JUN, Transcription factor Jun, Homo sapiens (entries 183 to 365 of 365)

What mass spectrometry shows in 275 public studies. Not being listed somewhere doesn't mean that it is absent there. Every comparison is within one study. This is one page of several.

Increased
MVA infection with cytosine arabinoside (18 h) vs mock-infected — human HFFF-TERT telomerase-immortalised foreskin fibroblasts — 2.1× (n=2)
narciclasine (24 h) vs DMSO — human HMC3 microglial cells — 2.1× (n=3)
NCGC-6782 (1 µM, 24 h) vs DMSO — human HT-1080 cells — 3.1× (n=4)
PHD2 and GSTP1 double knockout vs control — human HT29 colorectal cancer cells — 3× (n=3)
MERS-CoV infection (24 h) vs mock — human Huh7 hepatoma cells — 1.5× (n=3)
dengue virus 2 infection vs mock, in empty-vector control cells — human Huh7.5 hepatoma cells transduced with lentivirus — quantified only in control DENV (n=5)
8 uM Bortezomib (4 h) vs untreated, proliferative cells — human IMR90 lung fibroblasts — 1.6× (n=4)
8 uM Bortezomib (4 h) vs untreated, senescent cells — human IMR90 lung fibroblasts — 1.9× (n=4)
day 8 vs day 0 of neuronal differentiation — H9 human embryonic stem cells differentiating into induced neurons by NGN2 induction — 1.3× (n=2)
day 10 vs day 0 of neuronal differentiation — H9 human embryonic stem cells differentiating into induced neurons by NGN2 induction — 1.9× (n=2)
day 12 vs day 0 of neuronal differentiation — H9 human embryonic stem cells differentiating into induced neurons by NGN2 induction — 2.4× (n=2)
passage 0 vs day 17 of differentiation — human induced pluripotent stem cells differentiated into keratinocytes in culture — 3.2× (n=5)
day 7 of neuronal differentiation vs undifferentiated iPSCs — human KOLF2.1J iPSCs differentiated into neurons in culture — 180× (n=5)
day 10 of neuronal differentiation vs undifferentiated iPSCs — human KOLF2.1J iPSCs differentiated into neurons in culture — 100× (n=5)
day 14 of neuronal differentiation vs undifferentiated iPSCs — human KOLF2.1J iPSCs differentiated into neurons in culture — 55× (n=5)
erdafitinib-resistant vs parental — human JMSU1 bladder cancer cells — 3.5× (n=3)
pitavastatin (24 h) vs DMSO, in LacZ-expressing cells — chronically BRAF-inhibitor adapted human K029A melanoma cells — 3.2× (n=3)
CDS2 knockout vs control sgRNA — human K562 leukemia cells — 2.3× (n=4)
compound T (48 h) vs DMSO — human LNCaP cells — 2.8× (n=3)
large cell neuroendocrine carcinoma vs adenocarcinoma — early-stage non-small cell lung cancer tumours — 1.3× (n=10)
stimulation (anti-CD3/CD28, IL-12, IL-18, 18 h) vs IL-2 only — IL-2 expanded human MAIT cells isolated from blood and cultured — 1.9× (n=4)
FGF2 (24 h) vs control — human MCF-7 breast cancer cells — quantified only in FGF2 24 h (n=3)
FGF4 (24 h) vs control — human MCF-7 breast cancer cells — quantified only in FGF4 24 h (n=3)
tamoxifen-resistant (TAMR) vs parental, both serum-starved and unstimulated — human MCF7 breast cancer cells — 1.6× (n=3)
MDA-MB-231 triple-negative breast cancer cells vs non-tumorigenic MCF-10A cells — human MDA-MB-231 breast cancer cells vs human MCF-10A breast epithelial cells — 4× (n=9)
WEHI-092 (10 µM, 24 h) vs DMSO — human MDA-MB-231 breast cancer cells — 1.6× (n=5)
WEHI-092 (24 h) vs DMSO — human MDA-MB-231 breast cancer cells — 1.6× (n=5)
JPH203 vs untreated — human MIA PaCa-2 pancreatic cancer cells — 1.5× (n=3)
E14 (1 µM, 18 h) vs DMSO — human MM.1S multiple myeloma cells — 2.9× (n=4)
LPS (1 h) vs untreated — human monocyte-derived dendritic cells differentiated in culture from blood monocytes — 2× (n=5)
LPS (4 h) vs untreated — human monocyte-derived dendritic cells differentiated in culture from blood monocytes — 2× (n=5)
PS-341 (bortezomib, 24 h) vs untreated — naive T cells from human blood, rested in culture for 24 h — quantified only in Naive PS-341 (n=3)
compound T (48 h) vs DMSO — human NCI-H660 cells — 1.7× (n=3)
day 120 vs day 40 in hSYN1::dTomato+ neurons — hSYN1::dTomato-positive cells FACS-sorted from telencephalic organoids grown from human H9 dual reporter stem cells — 1.3× (n=3)
wheldone (1 µM, 24 h) vs DMSO — human OVCAR3 ovarian cancer cells — 1.7× (n=3)
triciribine (6 h) vs DMSO (6 h) — human P12-ICHIKAWA T-cell acute lymphoblastic leukemia cells — 1.8× (n=4)
vvDD-IL2 vaccinia virus infection vs mock — human PANC-1 pancreatic carcinoma cells — 1.3× (n=4)
5 uM brequinar (7 days) vs DMSO — human PaTu-8902 pancreatic cancer cells — 1.7× (n=3)
500 nM brequinar (24 h) vs DMSO — human PaTu-8988T pancreatic cancer cells — 1.4× (n=3)
PC3 prostate cancer cells vs benign RWPE-1 cells, both in MEM — human PC3 prostate cancer cells vs human RWPE-1 benign prostate epithelial cells — 1.7× (n=3)
diclofenac (6 h) vs untreated — primary human hepatocytes in culture — 2.9× (n=3)
interleukin-6 plus diclofenac vs interleukin-6 alone (6 h) — primary human hepatocytes in culture — 2.6× (n=3)
12 h after enzymatic dissociation vs undissociated monolayer — human induced pluripotent stem cell-derived retinal pigment epithelium monolayers — 2.6× (n=3)
48 h after enzymatic dissociation vs undissociated monolayer — human induced pluripotent stem cell-derived retinal pigment epithelium monolayers — 1.5× (n=3)
differentiated vs undifferentiated, wild type — human SH-SY5Y neuroblastoma cells — quantified only in Diff WT (n=3)
VZV infection (48 h) vs uninfected — human SK-N-BE2 neuroblastoma cells — 1.9× (n=12)
hypoxia vs normoxia, both at pH 6.4 — human SW1222 colorectal cancer cells — 2× (n=3)
SW620 vs SW480 cells — human SW620 colorectal adenocarcinoma cells vs human SW480 colorectal adenocarcinoma cells — 2.3× (n=3)
MVA infection (12 h) vs mock-infected (12 h) — PMA-differentiated human THP-1 macrophages — 1.9× (n=2)
MVA infection with cytosine arabinoside (12 h) vs mock-infected (12 h) — PMA-differentiated human THP-1 macrophages — 2.2× (n=2)
DON vs untreated — human U1 promonocytic cells latently infected with HIV-1 — 1.8× (n=3)
DON plus prostratin vs untreated — human U1 promonocytic cells latently infected with HIV-1 — 2.7× (n=3)
temozolomide for 3 days vs untreated — human U251 glioblastoma cells under continuous temozolomide treatment — 2.3× (n=5)
temozolomide for 6 days vs untreated — human U251 glioblastoma cells under continuous temozolomide treatment — 4× (n=5)
temozolomide for 10 days vs untreated — human U251 glioblastoma cells under continuous temozolomide treatment — 3.1× (n=5)
temozolomide for 13 days vs untreated — human U251 glioblastoma cells under continuous temozolomide treatment — 2× (n=5)
temozolomide for 21 days vs untreated — human U251 glioblastoma cells under continuous temozolomide treatment — 1.7× (n=5)
Nutlin-3a (24 h) vs DMSO, in parental cells — human U2OS osteosarcoma cells — 1.6× (n=10)
DON vs untreated — human U937 promonocytic cells — 2.7× (n=3)
DON plus prostratin vs untreated — human U937 promonocytic cells — 3.3× (n=3)
TBXT-inhibiting DARPin D4 vs control DARPin E3_5, both with non-targeting sgRNA — human UM-Chor1 chordoma cells expressing Cas9 — 1.6× (n=3)
100 mM ethanol for 48 h vs untreated — human VL-17A cells (HepG2 derivative overexpressing alcohol dehydrogenase and CYP2E1) — 2.5× (n=5)

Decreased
6 Gy irradiation (48 h) vs untreated, in PBRM1 knockout cells — human 1BR3-hTERT immortalized fibroblasts — 2.7× (n=2)
22Rv1 prostate cancer cells vs benign RWPE-1 cells, both in MEM — human 22Rv1 prostate cancer cells vs human RWPE-1 benign prostate epithelial cells — quantified only in RWPE-1 MEM (n=3)
gemcitabine plus JNK-IN-8 vs gemcitabine alone — human A375 melanoma cells — 3.1× (n=3)
gefitinib (48 h) vs untreated, both with control siRNA — human A431 epidermoid carcinoma cells — 1.5× (n=3)
osteogenic induction for 14 days vs growth medium (day 0), mock control cells — human ASC/TERT1 adipose-derived mesenchymal stem cells carrying an empty vector — 2.1× (n=3)
1% O2 vs 20% O2 for 7 days — primary human coronary artery endothelial cells cultured for 7 days — 1.7× (n=5)
indisulam (24 h) vs DMSO — human HCT116 cells — 3.2× (n=6)
E326K GCase overexpression vs empty vector — human Flp-In T-REx HEK293 cells inducibly expressing V5-FLAG-tagged GCase or empty vector — 1.7× (n=2)
L444P GCase overexpression vs empty vector — human Flp-In T-REx HEK293 cells inducibly expressing V5-FLAG-tagged GCase or empty vector — 1.6× (n=2)
AOX expression in COX6B1 knockout vs COX6B1 knockout — human HEK293 cells — 1.9× (n=3)
chronic heat stress 39 °C for 1 day vs 37 °C, wild type — human HEK293T cells — 1.6× (n=3)
dTAGV-1 (10 µM, 24 h) vs DMSO in K19-FKBP12(F36V)-expressing cells — human HEK293T cells — 1.7× (n=3)
CD44 siRNA knockdown vs control — human Hs578T breast cancer cells — 1.4× (n=3)
ionizing radiation-induced senescence vs proliferating cells — human hTERT RPE-1 retinal pigment epithelial cells — 3.4× (n=4)
interferon gamma vs untreated — cultured human umbilical vein endothelial cells — 2.3× (n=3)
replicative senescent vs proliferative — NP-40-insoluble fraction of human IMR90 lung fibroblasts — 1.6× (n=4)
replicative senescent vs proliferative, both ATP-supplemented — NP-40-insoluble fraction of human IMR90 lung fibroblasts — 1.6× (n=4)
Inflachromene (5 days) vs untreated — proliferative early-passage human IMR90 lung fibroblasts — 1.6× (n=3)
DMAG-17 (3 days) vs untreated — proliferative early-passage human IMR90 lung fibroblasts — 6.3× (n=3)
serum starvation (0.01% FBS, 1 day) vs complete medium — proliferative early-passage human IMR90 lung fibroblasts — 2.4× (n=3)
day 1 vs day 0 of neuronal differentiation — H9 human embryonic stem cells differentiating into induced neurons by NGN2 induction — 1.8× (n=2)
iPSC 201B7 vs parental dermal fibroblasts — human induced pluripotent stem cells 201B7 vs human dermal fibroblasts HDF1388 in culture — 19× (n=3)
100 nM CG-428 (2 h) vs DMSO — human KM-12 colorectal cancer cells — 1.7× (n=3)
differentiation day 1 (24 h) vs proliferating myoblasts (day -1) — immortalized human KM155C25 skeletal muscle satellite cells — 1.9× (n=3)
differentiation day 2 (48 h) vs proliferating myoblasts (day -1) — immortalized human KM155C25 skeletal muscle satellite cells — 2.3× (n=3)
differentiation day 3 (72 h) vs proliferating myoblasts (day -1) — immortalized human KM155C25 skeletal muscle satellite cells — 2.6× (n=3)
differentiation day 4 (96 h) vs proliferating myoblasts (day -1) — immortalized human KM155C25 skeletal muscle satellite cells — 2.6× (n=3)
LNCaP prostate cancer cells vs benign RWPE-1 cells, both in MEM — human LNCaP prostate cancer cells vs human RWPE-1 benign prostate epithelial cells — quantified only in RWPE-1 MEM (n=3)
palbociclib (7 days) vs DMSO, in serum-containing medium — human MDA-MB-231 breast cancer cells — 2.6× (n=2)
palbociclib (7 days) vs DMSO, serum-free medium for the last 24 h — human MDA-MB-231 breast cancer cells — 1.6× (n=3)
day 10 vs day 1 of differentiation, without IGF1 — primary human myotubes differentiated in culture from skeletal muscle myoblasts in serum-free medium — 1.8× (n=4)
day 10 vs day 1 of differentiation, with IGF1 — primary human myotubes differentiated in culture from skeletal muscle myoblasts in serum-free medium — 2.6× (n=4)
sotorasib plus JWJ-01-306 vs sotorasib alone (5 days) — human pancreatic ductal adenocarcinoma cells — 1.6× (n=3)
vemurafenib-resistant vs vemurafenib-sensitive parental cells — human RKO colon carcinoma cells — 2× (n=7)
differentiation for 10 days vs undifferentiated, wild type — human SH-SY5Y neuroblastoma cells — 3.5× (n=3)
tRNALeu(TAA) transfection vs no tRNA, both with 100 nM camptothecin — human TOV-112D ovarian cancer cells treated with transfection reagent — 2.6× (n=3)
prostratin vs untreated — human U937 promonocytic cells — 2.5× (n=3)

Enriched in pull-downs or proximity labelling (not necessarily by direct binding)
RING1B pull-down vs IgG control, cycling cells — anti-RING1B pull-downs from human fibroblasts vs anti-IgG pull-downs from human fibroblasts — 2.6× (n=3)
RING1B pull-down vs IgG control, quiescent cells — anti-RING1B pull-downs from human fibroblasts vs anti-IgG pull-downs from human fibroblasts — 3.4× (n=3)
BirA*-GR pull-down vs BirA* alone, both with dexamethasone — BioID streptavidin pull-downs of BirA*-GR from human Flp-In T-REx 293 cells vs streptavidin pull-downs of BirA* control from human Flp-In T-REx 293 cells — 17× (n=2)
EYA4-APEX vs cytosolic APEX — APEX proximity-labelling streptavidin pull-downs from human HEK293 cells expressing mu-opioid receptor — 6.4× (n=3)
EHMT2-BirA*Flag pull-down vs BirA*Flag alone — streptavidin pull-downs from human HEK293 cells — 9.4× (n=3)
tLT330-BirA*Flag pull-down vs BirA*Flag alone — streptavidin pull-downs from human HEK293 cells — 6.6× (n=3)
EGFP-MAST1 truncation mast27 pull-down vs EGFP alone — GFP-Trap pull-downs from human HEK293 cells overexpressing EGFP-tagged constructs — 9.2× (n=3)
EGFP-MAST1 truncation mast116 pull-down vs EGFP alone — GFP-Trap pull-downs from human HEK293 cells overexpressing EGFP-tagged constructs — 11× (n=3)
EGFP-MAST1 truncation mast168 pull-down vs EGFP alone — GFP-Trap pull-downs from human HEK293 cells overexpressing EGFP-tagged constructs — 11× (n=3)
eGFP-FAN1 pull-down vs parental cells without GFP-FAN1 — GFP-Trap pull-downs from nuclear-enriched extracts of human HEK293 Flp-In T-REx cells — 2.8× (n=4)
AMP-Rlig1 pull-down vs bead control, unstressed cells — pull-downs with recombinant AMP-Rlig1 from lysates of human HEK293 Rlig1-knockout cells vs pull-downs with beads alone from lysates of human HEK293 Rlig1-knockout cells — quantified only in AMP-Rlig1 (n=3)
K57A-Rlig1 pull-down vs bead control, unstressed cells — pull-downs with recombinant K57A-Rlig1 from lysates of human HEK293 Rlig1-knockout cells vs pull-downs with beads alone from lysates of human HEK293 Rlig1-knockout cells — quantified only in K57A-Rlig1 (n=3)
AMP-Rlig1 pull-down vs bead control, menadione-treated cells — pull-downs with recombinant AMP-Rlig1 from lysates of human HEK293 Rlig1-knockout cells vs pull-downs with beads alone from lysates of human HEK293 Rlig1-knockout cells — quantified only in AMP-Rlig1 (n=3)
N-terminal BirA-PAX3-FOXO1 proximity labelling vs BirA alone — streptavidin pull-downs of biotinylated proteins from human HEK293T cells — 4.5× (n=4)
C-terminal BirA-PAX3-FOXO1 proximity labelling vs BirA alone — streptavidin pull-downs of biotinylated proteins from human HEK293T cells — 5.2× (n=4)
BioID-Myc-EYA4 pull-down vs BioID-Myc alone — streptavidin pull-downs of biotinylated proteins from human HEK293T cells expressing BioID-Myc constructs — 7.7× (n=4)
NRF2 E79Q miniTurbo pull-down vs NLS-miniTurbo control — streptavidin pull-downs of biotinylated proteins from human HEK293T cells expressing miniTurbo fusions — quantified only in NRF2 E79Q (n=3)
MAFG miniTurbo pull-down (DMSO) vs NLS-miniTurbo control — streptavidin pull-downs of biotinylated proteins from human HEK293T cells expressing miniTurbo fusions — 25× (n=2)
BirA-YAP pull-down vs BirA empty — streptavidin BioID pull-downs from human LX-2 hepatic stellate cells — 3.9× (n=3)
BirA-TAZ pull-down vs BirA empty — streptavidin BioID pull-downs from human LX-2 hepatic stellate cells — 5× (n=3)
ERα-Flag BAR without doxycycline vs with doxycycline (ERα-Flag silenced) — anti-Flag BAR pull-downs from human MCF7-Tet-Off cells with inducible ERα-Flag — 3.9× (n=3)
C/EBPα p42-BirA vs BirA alone — neutravidin pull-downs of biotinylated proteins from human NB4 cells expressing BirA ligase — 11× (n=8)
C/EBPα p30-BirA vs BirA alone — neutravidin pull-downs of biotinylated proteins from human NB4 cells expressing BirA ligase — 4.9× (n=4)
Ac4GalNAz-labelled pull-down vs vehicle (DMSO) pull-down — streptavidin pull-downs of newly synthesized extracellular matrix proteins from human NCI-H358 lung carcinoma cells grown in decellularized rat lung scaffolds — quantified only in scaffold Ac4GalNAz (n=3)
JUN IP in DMSO-treated cells vs JUN IP in JUN-knockout cells — anti-JUN immunoprecipitates from nuclear extracts of human SAOS-2 cells — 7.4× (n=4)
myc-BirA*-TLE1 proximity labelling vs myc-BirA* alone — streptavidin pull-downs from human U2OS cells expressing myc-BirA* constructs — 17× (n=2)
myc-BirA*-TLE3 proximity labelling vs myc-BirA* alone — streptavidin pull-downs from human U2OS cells expressing myc-BirA* constructs — 12× (n=2)
anti-SUMO2/3 IP vs control IgG IP, in wild-type cells — immunoprecipitates from human U2OS cells — quantified only in WT SUMO2/3 IP (n=3)
anti-SUMO2/3 IP vs control IgG IP, in SENP3 knockout cells — immunoprecipitates from human U2OS cells — quantified only in KO SUMO2/3 IP (n=3)

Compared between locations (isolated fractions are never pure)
foreskin fibroblasts vs H9 embryonic stem cells — Homo sapiens — 3.4× higher (n=3)
foreskin fibroblasts vs HS980 embryonic stem cells — Homo sapiens — 3.7× higher (n=3)
immortalized HCMEC/D3 cells vs primary HBMVEC — Homo sapiens — 1.7× higher (n=3)
nuclear fraction vs cytoplasmic fraction — Homo sapiens HEK293F cells — 9.4× higher (n=4)
HepG2 cells vs PH5CH hepatocytes — Homo sapiens — 10× lower (n=3)
HUVECs vs iPSCs — Homo sapiens — 5.1× higher (n=3)
hiPS cells vs HEK293 cells, both carrying inducible KRAB-dCas9 — Homo sapiens — quantified only in HEK293 (n=3)
RKO cells vs iPSCs — Homo sapiens — 8.1× higher (n=3)

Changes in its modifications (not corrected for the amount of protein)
S243 phosphorylation (P05412): hypoxia and glucose deprivation vs normoxia and glucose-replete — human 5637 bladder cancer cells — 3.5× higher (n=3)
S243 phosphorylation (P05412): 10% serum (10 min) vs untreated — human cardiac myocytes (HCM) in culture — 1.8× higher (n=4)
S243 phosphorylation (P05412): 10% serum (10 min) vs untreated — human DLD-1 cells — 1.7× higher (n=4)
S243 phosphorylation (P05412): z-VAD-FMK added to carfilzomib vs carfilzomib alone — human MM.1S multiple myeloma cells — 1.7× higher (n=3)
S243 phosphorylation (P05412): okadaic acid vs untreated — human retinal pigment epithelial cells — 1.6× higher (n=3)
S243 phosphorylation (P05412): DYRK1A(WT)-SFB overexpression vs parental — human RPE-1 retinal pigment epithelial cells — 2.2× lower (n=4)
S243 phosphorylation (P05412): kinase-dead DYRK1A(K188R)-SFB vs wild-type DYRK1A-SFB overexpression — human RPE-1 retinal pigment epithelial cells — 3.3× higher (n=4)
S243 phosphorylation (P05412): 2 µM rosiglitazone vs solvent control — differentiated human SGBS adipocytes at day 12 — 4.6× lower (n=4)
S243 phosphorylation (P05412): LB-100 (4 µM, 12 h) vs untreated — human SW-480 colorectal adenocarcinoma cells — 3.4× higher (n=4)
S243 phosphorylation (P05412): lipid-tethered Siglec-9 glycopolypeptide vs vehicle, both with LPS for 5 min — CMAS knockout THP-1 macrophages stimulated with LPS — 1.5× higher (n=3)
S37 phosphorylation (P05412): 10% serum (10 min) vs untreated — human cardiac myocytes (HCM) in culture — 17× higher (n=4)
S58 phosphorylation (P05412): 10% serum (10 min) vs untreated — human cardiac myocytes (HCM) in culture — 1.7× lower (n=4)
S58 phosphorylation (P05412): erdafitinib-resistant vs parental — human JMSU1 bladder cancer cells — 3.5× higher (n=3)
S58 phosphorylation (P05412): okadaic acid vs untreated — human retinal pigment epithelial cells — 2.8× higher (n=3)
S58 phosphorylation (P05412): DYRK1A(WT)-SFB overexpression vs parental — human RPE-1 retinal pigment epithelial cells — 2.3× lower (n=4)
S58 phosphorylation (P05412): kinase-dead DYRK1A(K188R)-SFB vs wild-type DYRK1A-SFB overexpression — human RPE-1 retinal pigment epithelial cells — 1.9× higher (n=4)
S58 phosphorylation (P05412): LB-100 (4 µM, 12 h) vs untreated — human SW-480 colorectal adenocarcinoma cells — 3.5× higher (n=4)
S63 phosphorylation (P05412): hypoxia and glucose deprivation vs normoxia and glucose-replete — human 5637 bladder cancer cells — 6.2× higher (n=3)
S63 phosphorylation (P05412): 10% serum (10 min) vs untreated — human BT-474 cells — 1.8× higher (n=4)
S63 phosphorylation (P05412): 10% serum (10 min) vs untreated — human cardiac myocytes (HCM) in culture — 3.1× higher (n=4)
S63 phosphorylation (P05412): Prostetin (250 nM, 1 h) vs DMSO, both stimulated with bFGF — human D425 medulloblastoma cells — 1.5× lower (n=3)
S63 phosphorylation (P05412): 10% serum (10 min) vs untreated — human DLD-1 cells — 2× higher (n=4)
S63 phosphorylation (P05412): Salmonella infection (30 min) vs uninfected — human HCT116 cells — 2.5× higher (n=3)
S63 phosphorylation (P05412): Salmonella infection (2 h) vs uninfected — human HCT116 cells — 4.8× higher (n=3)
S63 phosphorylation (P05412): Salmonella infection for 2 h vs 30 min — human HCT116 cells — 1.9× higher (n=3)
S63 phosphorylation (P05412): z-VAD-FMK added to carfilzomib vs carfilzomib alone — human MM.1S multiple myeloma cells — 2.8× higher (n=3)
S63 phosphorylation (P05412): vvDD-IL2 vaccinia virus infection vs mock — human PANC-1 pancreatic carcinoma cells — 1.9× higher (n=4)
S63 phosphorylation (P05412): copanlisib (24 h) vs vehicle control (24 h) — human pancreatic ductal adenocarcinoma cells — 1.8× higher (n=3)
S63 phosphorylation (P05412): copanlisib plus subasumstat (24 h) vs vehicle control (24 h) — human pancreatic ductal adenocarcinoma cells — 2× higher (n=3)
S63 phosphorylation (P05412): USP7 inhibitor (2 h) vs untreated — human retinal pigment epithelial cells — 2.9× higher (n=3)
S63 phosphorylation (P05412): USP7 inhibitor (4 h) vs untreated — human retinal pigment epithelial cells — 2.6× higher (n=2)
S63 phosphorylation (P05412): okadaic acid vs untreated — human retinal pigment epithelial cells — 3.9× higher (n=3)
S63 phosphorylation (P05412): 2 µM rosiglitazone vs solvent control — differentiated human SGBS adipocytes at day 12 — 2.2× higher (n=4)
S63 phosphorylation (P05412): differentiated adipocytes (solvent) vs preadipocytes — differentiated human SGBS adipocytes at day 12 vs human SGBS preadipocytes — 2.5× lower (n=4)
S63 phosphorylation (P05412): LB-100 (4 µM, 12 h) vs untreated — human SW-480 colorectal adenocarcinoma cells — 3.2× higher (n=4)
S63 phosphorylation (P05412): lipid-tethered Siglec-9 glycopolypeptide vs vehicle, both with LPS for 5 min — CMAS knockout THP-1 macrophages stimulated with LPS — 3.9× higher (n=3)
S63 phosphorylation (P05412): ionizing irradiation vs untreated, urea lysis — human U2OS osteosarcoma cells — 2× lower (n=3)
S63 phosphorylation (P05412): thapsigargin (1 h) vs DMSO control — human U2OS cells — 2.7× higher (n=4)
S63 phosphorylation (P05412): thapsigargin with PERK inhibitor (2 h) vs thapsigargin alone (1 h) — human U2OS cells — 5.4× lower (n=4)
S63 phosphorylation (P05412): TNF (15 min) vs untreated — human U937 cells (control clones) — 5× higher (n=7)
S73 phosphorylation (P05412): PIM3 overexpression vs control — human liver cancer cells — 2× higher (n=3)
S73 phosphorylation (P05412): ionizing irradiation vs untreated, urea lysis — human U2OS osteosarcoma cells — 1.5× lower (n=3)
T239 phosphorylation (P05412): okadaic acid vs untreated — human retinal pigment epithelial cells — 2× higher (n=3)
T239 phosphorylation (P05412): 2 µM rosiglitazone vs solvent control — differentiated human SGBS adipocytes at day 12 — quantified only in solvent (n=4)
T239 and/or S243 phosphorylation (P05412): SARS-CoV-2 infection (24 h) vs mock — human A549-ACE2 cells — 2.2× higher (n=3)
T62 phosphorylation (P05412): okadaic acid vs untreated — human retinal pigment epithelial cells — 2.6× higher (n=3)
T62 phosphorylation (P05412): DYRK1B-SFB overexpression (doxycycline, 36 h) vs DYRK1B control line — human RPE1 epithelial cells — 3× lower (n=2)